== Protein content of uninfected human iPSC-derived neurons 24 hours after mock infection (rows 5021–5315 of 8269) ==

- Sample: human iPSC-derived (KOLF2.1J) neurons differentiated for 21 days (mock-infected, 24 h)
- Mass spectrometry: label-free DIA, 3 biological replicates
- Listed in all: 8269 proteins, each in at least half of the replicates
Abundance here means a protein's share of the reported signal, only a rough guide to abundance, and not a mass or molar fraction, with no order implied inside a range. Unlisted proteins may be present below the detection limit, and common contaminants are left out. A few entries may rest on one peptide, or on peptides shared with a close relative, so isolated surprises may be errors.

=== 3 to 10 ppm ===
- ABCB8
- ABCC4
- ACAP2
- AFG2A
- ALG6
- ANKRD13C-DT
- ANXA3
- APAF1
- APPL2
- ARB2A
- ARFIP1
- ARHGEF17
- ARID2
- ASF1A
- ATAD2B
- ATG2A
- ATL3
- ATP11A
- AVEN
- B3GALNT1
- BIRC2
- BLTP1
- BMP3
- BRAT1
- C2CD2
- C5orf22
- C7orf25
- C8orf33
- CACNA2D3
- CACNG2
- CAMKMT
- CBLL1
- CBR4
- CDC40
- CDK17
- CFI
- CHD3
- CHKB
- CHM
- CHRNA3
- CIAO3
- CLCN7
- CLSTN1
- CLSTN2
- CMBL
- CMSS1
- CNOT6
- COQ10A
- COX11
- COX6A1
- CRYL1
- CTDP1
- CWC22
- CYP20A1
- DCAF1
- DCAF13
- DCAF5
- DCUN1D3
- DECR2
- DGAT1
- DHODH
- DHX38
- DNAAF5
- DNAH17
- DOCK6
- DOP1A
- DPF1
- DPP10
- DYNC2H1
- EIF2AK4
- ELFN2/ELFN1
- ELOF1
- ENPP4
- ENTPD6
- EP400
- EPAS1
- ERCC1
- ERCC4
- ESRRB
- ETNK1
- EXOSC1
- FAM118B
- FAM177A1
- FAM8A1
- FAT1
- FAXC
- FBLN1
- FCF1
- FCHSD2
- FKBP1B
- FLCN
- FNBP4
- FRMD5
- FRRS1L
- FRYL
- FSAF1
- GABRG2
- GATAD2A
- GNB1L
- GOSR1
- GPRC5B
- GPSM2
- GRM3
- GSTCD
- GTF2E1
- HEBP1
- HMCES
- IQGAP2
- KCNB2/KCNB1
- KCND2
- KCND3
- KCNMA1
- KDM5C
- LAMA5
- LANCL3
- LARP4
- LCOR
- LEPROTL1
- LMBRD2
- LPP
- LRBA
- LRP8
- LY6H
- LYRM1
- LYRM4
- MAGT1
- MALT1
- MAPK14
- MAPKAPK2
- MAU2
- MCMBP
- MED12
- MED14
- MED23
- MEN1
- METTL1
- MEX3D
- MGST2
- MLH1
- MLST8
- MPG
- MPV17
- MRPL12
- MRPL51
- MSANTD2
- MTMR12
- NAA16
- NABP2
- NCKAP5L
- NCOA2
- NDUFAF6
- NFKB1
- NFYC
- NIP7
- NME4
- NME6
- NMNAT1
- NMT2
- NOC4L
- NOL10
- NOL11
- NOP16
- NRSN2
- NRXN3
- NSG2
- NSUN5
- NUDT1
- NUDT15
- NXT1/NXT2
- OLFM3
- ORC3
- ORC5
- OSBPL7
- PALM2AKAP2
- PARD6G
- PARS2
- PCIF1
- PGK2
- PHKA1
- PHKA2
- PIH1D1
- PIK3C2A
- PIK3R4
- PIKFYVE
- PISD
- PLEKHH3
- PLEKHO1
- PLPPR4
- PLSCR3
- POFUT2
- POLD1
- POMGNT1
- POP4
- PORCN
- PPFIBP1/PPFIBP2
- PPP1R16A
- PPP1R3E
- PPP4R2
- PRCC
- PRMT8
- PTCD1
- PTN
- PTOV1/MED25
- PTPRE
- PTPRJ
- PTPRU
- RAB13
- RAB27B
- RAB32
- RALGAPA2
- RBBP6
- RBM27
- RBM28
- RBM45
- RELA
- RFC1
- RIOK1
- RMND5A
- RNF150
- RRP9
- SAAL1
- SBK1
- SDC1
- SEC22A
- SEMA4F
- SGF29
- SGTB
- SIN3B
- SIPA1L3
- SLC20A2/SLC20A1
- SLC25A26
- SLC25A33
- SLC36A1
- SLC38A7
- SLC6A17
- SLX9
- SMG5
- SMG6
- SNAP29
- SNRPC
- SSH1
- ST8SIA3
- STMN3
- STUM
- STX8
- SURF2
- TADA2B
- TBC1D22B
- TCEA2
- TCF20
- TGFBI
- THOC7
- TLN1
- TMED3
- TMEM115
- TMEM214
- TMEM230
- TMEM231
- TMEM259
- TNS1
- TOX4
- TPGS2
- TRIM27
- TSEN15
- TSPAN7
- TSPY8/TSPY4/TSPY3/…
- TTC27
- TTI1
- TTPAL
- TUB
- TUBA8
- TXN2
- TYW5
- UBQLN1
- UBXN2B
- UGCG
- UHRF2
- URI1
- USP13
- USP46
- UTP3
- UTP6
- UTRN
- VAMP7
- VARS2
- WDR4
- WDR70
- WDR81
- WRAP53
- YRDC
- ZDHHC3
- ZFYVE9
- ZNF618
- ZNF622
- ZNRF1